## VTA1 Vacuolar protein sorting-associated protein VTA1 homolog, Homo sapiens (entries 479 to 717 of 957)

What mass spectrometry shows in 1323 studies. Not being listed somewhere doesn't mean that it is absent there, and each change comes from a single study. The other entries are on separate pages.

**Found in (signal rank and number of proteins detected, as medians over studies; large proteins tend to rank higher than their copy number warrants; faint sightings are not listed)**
N/TERT keratinocytes [rank 1600 of 4700 (1 study)]
HT-1080 cells [rank 1700 of 5000 (5 studies, 900 to 2300)]
tumor pericytes [rank 1800 of 5600 (1 study)]
NLF cells [rank 1400 of 3600 (1 study)]
SKM-1 cells [rank 1900 of 6000 (1 study)]
A2780 cells [rank 1900 of 6100 (4 studies, 470 to 2700)]
stem cell-derived cerebral organoids [rank 1800 of 5600 (1 study)]
hepatocyte-like cells [rank 1400 of 3300 (1 study)]
BT-20 cells [rank 1900 of 6000 (2 studies, 990 to 2800)]
femoral artery [rank 1500 of 3600 (1 study)]
RPTEC/TERT1 cells [rank 1400 of 3300 (2 studies, 1300 to 1500)]
A549 cells (Homo sapiens with Influenza B virus) [rank 1800 of 5300 (1 study)]
RS4;11 cells [rank 1900 of 5800 (1 study)]
cerebellum [rank 1500 of 3700 (5 studies, 520 to 1700)]
neutrophils [rank 1300 of 3000 (4 studies, 760 to 1400)]
NCI-H292 cells [rank 1900 of 6000 (1 study)]
lung adenocarcinoma cells [rank 2100 of 7100 (2 studies, 2000 to 2100)]
SU-DIPGXIII cells [rank 1200 of 2600 (1 study)]
PNT1A cells [rank 1800 of 5300 (1 study)]
ML-2 cells [rank 1900 of 5800 (1 study)]
olfactory bulb [rank 1400 of 3000 (2 studies, 960 to 1800)]
ARPE-19 cells [rank 2000 of 6600 (2 studies, 1300 to 2700)]
differentiated neural progenitor cells [rank 1900 of 5900 (1 study)]
renal proximal tubular epithelial cells (Homo sapiens with BK polyomavirus) [rank 2100 of 7500 (1 study)]
adipocytes [rank 1500 of 3700 (2 studies, 1200 to 1800)]
intestine [rank 1200 of 2200 (1 study)]
LOUCY cells [rank 1500 of 3600 (1 study)]
naive pluripotent stem cells [rank 1600 of 4300 (1 study)]
glioblastoma stem cells [rank 1500 of 3400 (1 study)]
urinary bladder [rank 1700 of 4600 (1 study)]
dorsolateral prefrontal cortex [rank 1300 of 2800 (1 study)]
CaOV3 cells [rank 1800 of 5000 (1 study)]
KG-1 cells [rank 1900 of 6000 (1 study)]
thyroid gland [rank 1600 of 4000 (3 studies, 860 to 2500)]
T-REx-293 cells [rank 2100 of 7100 (2 studies, 1300 to 2900)]
LM2 cells [rank 2200 of 7400 (1 study)]
OVSAHO cells [rank 1800 of 5000 (1 study)]
glioblastoma cells [rank 2000 of 6400 (5 studies, 930 to 2700)]
HPDE cells [rank 1300 of 2500 (1 study)]
HFE cells [rank 1000 of 1700 (1 study)]
placenta barrier model [rank 2100 of 7000 (1 study)]
bladder cancer cell lines [rank 1800 of 4900 (1 study)]
OKF6/TERT1 cells [rank 1600 of 4100 (1 study)]
H4 cells [rank 1800 of 5100 (1 study)]
nasal secretions [rank 950 of 1400 (1 study)]
RCC4 cells [rank 2000 of 6300 (1 study)]
endometrium [rank 1600 of 4000 (1 study)]
left atrium [rank 1900 of 5300 (1 study)]
kidney [rank 1700 of 4200 (4 studies, 1300 to 2500)]
SNU-C5 cells (Homo sapiens with Escherichia coli) [rank 2500 of 9100 (1 study)]
liver [rank 1800 of 4800 (16 studies, middle half 1400 to 2200)]
pluripotent stem cell-derived neurons [rank 1600 of 4100 (1 study)]
BxPC-3 cells [rank 1500 of 3400 (2 studies)]
luminal progenitor cells [rank 2000 of 5800 (1 study)]
peripheral blood mononuclear cells [rank 2000 of 6100 (4 studies, 1800 to 2200)]
renal proximal tubular epithelial cells [rank 2200 of 7500 (1 study)]
HFE145 cells [rank 1300 of 2400 (1 study)]
MEG-01 cells [rank 2200 of 7300 (2 studies, 840 to 3600)]
cancer-associated fibroblasts [rank 2100 of 6700 (2 studies, 1200 to 3100)]
ECRF24 cells [rank 1500 of 3300 (1 study)]
umbilical cord blood [rank 1200 of 2200 (1 study)]
pancreatic tumor [rank 2400 of 8200 (2 studies, 1800 to 3000)]
embryonic stem cells [rank 2200 of 7100 (6 studies, 420 to 2500)]
mesenchymal stem cells [rank 1500 of 3300 (3 studies, 1500 to 1700)]
Burkitt lymphoma tumor [rank 1800 of 4900 (1 study)]
OCI-Ly1 cells [rank 2300 of 7900 (1 study)]
iPS cells [rank 1500 of 3400 (5 studies, 1100 to 1800)]
surgical drain fluid [rank 1100 of 1700 (1 study)]
GP2d cells [rank 2100 of 6200 (1 study)]
T-ALL cells [rank 2300 of 7500 (1 study)]
heart left ventricle [rank 2000 of 5500 (3 studies, 1600 to 2600)]
RKO cells [rank 2000 of 5600 (8 studies, middle half 1500 to 2200)]
ocular surface [rank 1100 of 1600 (1 study)]
fibroblastic foci [rank 1400 of 2700 (1 study)]
PLB-985 cells [rank 2000 of 5900 (1 study)]
embryoid bodies [rank 2300 of 7200 (1 study)]
SQ20B cells [rank 1500 of 3200 (1 study)]
heart [rank 1700 of 4200 (3 studies, 1300 to 1800)]
786-O cells [rank 1200 of 2200 (1 study)]
U937 cells [rank 2000 of 5400 (6 studies, 1300 to 2700)]
SUIT-2 cells [rank 1300 of 2300 (2 studies)]
left ventricle [rank 1900 of 5000 (5 studies, 1400 to 2500)]
SNU-C5 cells [rank 2400 of 8000 (1 study)]
monocytes [rank 1500 of 3000 (3 studies, 1100 to 1800)]
circulating osteoprogenitor cells [rank 1400 of 2900 (1 study)]
pancreatic islets [rank 2000 of 5200 (2 studies, 1900 to 2000)]
colon [rank 1800 of 4400 (6 studies, 760 to 2100)]
kidney tubulointerstitium [rank 2200 of 6800 (1 study)]
hepatic stellate cells [rank 2200 of 6400 (1 study)]
hepatocytes [rank 1700 of 3800 (6 studies, 1500 to 2300)]
ACHN cells [rank 1600 of 3400 (1 study)]
KG-1a cells [rank 2100 of 6000 (1 study)]
urothelial tumoroids [rank 1700 of 3800 (1 study)]
SW480 and SW620 cells [rank 1600 of 3700 (1 study)]
HEL92.1.7 cells [rank 2100 of 5800 (1 study)]
cardiac microtissue [rank 1600 of 3300 (1 study)]
coronary artery smooth muscle cells [rank 1600 of 3600 (2 studies, 1500 to 1800)]
iPSC-derived neural cells [rank 2500 of 8300 (1 study)]
colon mucosa [rank 1700 of 3700 (4 studies, 1300 to 2100)]
RT-112 cells [rank 1400 of 2600 (2 studies, 1300 to 1500)]
internal thoracic artery endothelial cells [rank 1500 of 3000 (1 study)]
chronic lymphocytic leukemia cells [rank 1800 of 4000 (2 studies, 1200 to 2300)]
temporal artery [rank 1800 of 4200 (1 study)]
dermal microvascular endothelial cells [rank 2300 of 6700 (2 studies, 1700 to 2800)]
small airway [rank 1400 of 2600 (1 study)]
MAST109 cells [rank 2600 of 8700 (1 study)]
endothelial cells [rank 1800 of 4300 (1 study)]
mammary xenograft tumor (Homo sapiens with Mus musculus) [rank 2500 of 8100 (1 study)]
SIG-M5 cells [rank 2100 of 5800 (1 study)]
exocrine pancreas [rank 2100 of 5800 (2 studies, 1800 to 2500)]
Hs 578T cells [rank 2100 of 5600 (2 studies, 1300 to 2900)]
skeletal muscle [rank 1500 of 2800 (8 studies, middle half 1200 to 1800)]
Caco-2 cells (Homo sapiens with Severe acute respiratory syndrome coronavirus 2) [rank 2000 of 5100 (4 studies, 1400 to 2600)]
BT12 cells [rank 1400 of 2400 (1 study)]
glioblastoma tumor [rank 1600 of 3100 (1 study)]
PC-3 and PC-3M cells [rank 1500 of 2600 (1 study)]
anterior lens capsule [rank 2100 of 5500 (1 study)]
intrahepatic cholangiocarcinoma cell lines [rank 1500 of 2700 (1 study)]
THP-1 macrophages (Homo sapiens with Vaccinia virus) [rank 2400 of 7200 (1 study)]
alveolar type 2 epithelial cells [rank 1400 of 2600 (1 study)]
foreskin fibroblasts [rank 1600 of 3000 (3 studies, 1500 to 2100)]
occipital artery [rank 1800 of 4200 (1 study)]
KGN cells [rank 1800 of 4100 (3 studies, 1600 to 2800)]
left ventricle myocardium [rank 1500 of 2700 (1 study)]
colorectal tumor [rank 2000 of 5100 (4 studies, 1200 to 2700)]
dermal lymphatic endothelial cells [rank 1900 of 4600 (1 study)]
peripheral blood leukocytes [rank 1800 of 4100 (1 study)]
bronchial epithelial cells (Homo sapiens with Severe acute respiratory syndrome-related coronavirus) [rank 2100 of 5400 (1 study)]
Kasumi-1 cells [rank 2000 of 5000 (2 studies, 1800 to 2300)]
urothelial tumor cells [rank 1700 of 3700 (1 study)]
bile duct [rank 1900 of 4600 (1 study)]
JeKo-1 cells [rank 2100 of 5500 (1 study)]
brainstem [rank 1800 of 4000 (1 study)]
K029A cells [rank 2300 of 6600 (1 study)]
amnion [rank 1300 of 2100 (1 study)]
peripheral blood AML blasts [rank 2100 of 5500 (1 study)]
amniotic fluid cells [rank 1200 of 1800 (3 studies, 1200 to 1600)]
right atrial appendage [rank 1800 of 3900 (1 study)]
tonsil [rank 2100 of 5000 (1 study)]
Ewing sarcoma xenograft tumors (Homo sapiens with Mus musculus) [rank 2200 of 5600 (1 study)]
UMRC-2 cells [rank 1400 of 2400 (1 study)]
Purkinje cells [rank 1700 of 3400 (1 study)]
HepaRG cells [rank 1400 of 2200 (2 studies)]
THP-1 cells (Homo sapiens with Mycobacterium marinum) [rank 1600 of 3100 (1 study)]
Panc 10.05 cells [rank 2200 of 5500 (1 study)]
bronchial epithelial cells (Homo sapiens with Severe acute respiratory syndrome coronavirus 2) [rank 2200 of 5400 (1 study)]
A549 cells (Homo sapiens with Simian adenovirus Y25 with Severe acute respiratory syndrome coronavirus 2) [rank 2400 of 6400 (1 study)]
Calu-3 cells (Homo sapiens with Severe acute respiratory syndrome coronavirus 2) [rank 2500 of 7400 (4 studies, 920 to 3100)]
HMC3 cells [rank 2600 of 8100 (2 studies, 1800 to 3500)]
HD-MB03 cells [rank 1900 of 4300 (2 studies, 1000 to 2900)]
NUGC cells [rank 1400 of 2200 (1 study)]
podocytes [rank 1500 of 2700 (2 studies, 1400 to 1700)]
U-87 MG cells [rank 2100 of 5200 (4 studies, 1600 to 3300)]
SW1990 cells [rank 2500 of 7000 (1 study)]
OCI-AML3 cells [rank 2000 of 4300 (3 studies, 960 to 2200)]
adrenal gland [rank 2500 of 6900 (2 studies, 2300 to 2600)]
tumor [rank 2300 of 6200 (1 study)]
KM12 cells [rank 2200 of 5500 (2 studies, 2100 to 2300)]
right ventricle myocardium [rank 1500 of 2600 (1 study)]
A549-ACE2 cells (Homo sapiens with Severe acute respiratory syndrome coronavirus 2) [rank 2300 of 5700 (3 studies, 1800 to 3000)]
myocardium [rank 1600 of 2800 (1 study)]
colorectal cancer organoids [rank 2400 of 6300 (2 studies, 1900 to 2900)]
anus [rank 1500 of 2600 (1 study)]
liver sinusoidal endothelial cells [rank 2500 of 6800 (1 study)]
bone marrow stromal stem cells [rank 1800 of 3700 (1 study)]
HPAF-II cells [rank 1900 of 3800 (2 studies, 1600 to 2200)]
skin mast cells [rank 1600 of 2900 (1 study)]
OCI-AML2 cells [rank 2200 of 5200 (2 studies, 2000 to 2400)]
ME-1 cells [rank 2300 of 5800 (1 study)]
T2 cells [rank 2100 of 4700 (1 study)]
meibomian gland carcinoma cells [rank 1900 of 3800 (1 study)]
perirhinal cortex [rank 2100 of 4900 (1 study)]
iPSC-derived cortical neurons [rank 2200 of 5500 (2 studies, 1500 to 3000)]
H441 cells [rank 2700 of 7700 (2 studies, 2000 to 3400)]
NUGC-4 cells [rank 1500 of 2300 (1 study)]
Tig120 fibroblasts [rank 1800 of 3500 (1 study)]
nasal epithelium ALI culture [rank 2000 of 4300 (1 study)]
ERα-CALUX cells [rank 2100 of 4700 (1 study)]
Calu-3 cells [rank 2600 of 7400 (2 studies, 2000 to 3300)]
epithelial cells [rank 1600 of 2900 (1 study)]
Hs 766T cells [rank 1400 of 2100 (1 study)]
soleus muscle [rank 2100 of 4700 (2 studies, 1600 to 2600)]
prostate tumor orthograft (Homo sapiens with Mus musculus) [rank 1700 of 3000 (1 study)]
A549 cells (Homo sapiens with Human adenovirus C serotype 5) [rank 2300 of 5600 (1 study)]
A549 cells (Homo sapiens with Severe acute respiratory syndrome coronavirus 2) [rank 2000 of 4100 (4 studies, 1300 to 2200)]
fibroblasts (Homo sapiens with Murine respirovirus) [rank 2700 of 7300 (1 study)]
HFFF-TERT fibroblasts (Homo sapiens with human cytomegalovirus) [rank 2400 of 5800 (1 study)]
acute myeloid leukemia cells [rank 2000 of 4300 (1 study)]
lung tumor [rank 2200 of 5100 (4 studies, 1000 to 2400)]
adipose tissue mast cells [rank 1700 of 3000 (1 study)]
skeletal muscle fibers [rank 1400 of 2200 (1 study)]
A549-ACE2 cells [rank 2400 of 5700 (3 studies, 1800 to 2800)]
adrenal medulla [rank 1500 of 2400 (1 study)]
sonicate fluid [rank 1600 of 2700 (1 study)]
D283 Med cells [rank 3100 of 9600 (1 study)]
hepatocyte spheroids [rank 1800 of 3400 (2 studies, 1500 to 2200)]
ovarian clear cell carcinoma cells [rank 2500 of 6100 (1 study)]
NBL-S cells [rank 2000 of 3900 (1 study)]
diffuse intrinsic pontine glioma cells [rank 1600 of 2600 (1 study)]
nasal epithelium ALI culture (Homo sapiens with Severe acute respiratory syndrome coronavirus 2) [rank 2100 of 4300 (1 study)]
bronchial epithelial cells [rank 2100 of 4600 (2 studies, 2100 to 2200)]
iPSC-derived neuronal cells [rank 2800 of 7600 (1 study)]
brown adipocytes [rank 1800 of 3100 (1 study)]
DKFZ-BT40 cells [rank 2400 of 5600 (1 study)]
stem cell-derived islets [rank 2200 of 4700 (1 study)]
craniopharyngioma [rank 1900 of 3600 (1 study)]
Mast97 cells [rank 3000 of 8700 (1 study)]
HCCLM3 cells [rank 2500 of 5800 (1 study)]
pancreatic cancer cell lines [rank 1900 of 3500 (1 study)]
TIG-3 cells [rank 2600 of 6700 (1 study)]
ascending colon [rank 1500 of 2300 (1 study)]
PSN1 cells [rank 3100 of 8900 (1 study)]
Capan-2 cells [rank 1900 of 3600 (2 studies, 1500 to 2400)]
rectal cancer [rank 2100 of 4000 (1 study)]
MDA-MB-231-LM2 cells [rank 2400 of 5600 (1 study)]
HPAC cells [rank 2100 of 4300 (2 studies, 1600 to 2700)]
iPSC-derived myoblasts [rank 2500 of 5700 (1 study)]
lymphoblastoid cells [rank 2000 of 3600 (2 studies, 1700 to 2300)]
KBM-7 cells [rank 2900 of 7500 (1 study)]
SGBS preadipocytes [rank 1700 of 2600 (1 study)]
OE33 cells [rank 2200 of 4600 (2 studies, 2000 to 2500)]
entorhinal cortex [rank 2300 of 4800 (1 study)]
induced regulatory T cells [rank 2000 of 3500 (1 study)]
pancreatic cancer cells [rank 2800 of 7000 (2 studies, 2200 to 3400)]
HaCaT cells (Homo sapiens with Human alphaherpesvirus 1) [rank 2500 of 5800 (1 study)]
kidney cortex [rank 2300 of 4600 (2 studies, 1800 to 2800)]
myospheres [rank 1700 of 2500 (1 study)]
aortic valve [rank 2100 of 3800 (1 study)]
DKFZ-BT66 cells [rank 2500 of 5700 (1 study)]
H1944 cells [rank 1700 of 2700 (1 study)]
A-498 cells [rank 2500 of 5300 (2 studies, 1600 to 3400)]
92-1 cells [rank 1900 of 2900 (1 study)]
NCI-H929 cells [rank 3200 of 8500 (1 study)]
RC-K8 cells [rank 3000 of 7800 (1 study)]
SD-1 cells [rank 2600 of 5700 (1 study)]
iPSC-derived retinal pigment epithelium [rank 3000 of 7600 (1 study)]
activated CD4+ T cells [rank 2000 of 3400 (1 study)]
OMM2.5 cells [rank 2000 of 3400 (1 study)]
thoracic aorta [rank 2900 of 6800 (1 study)]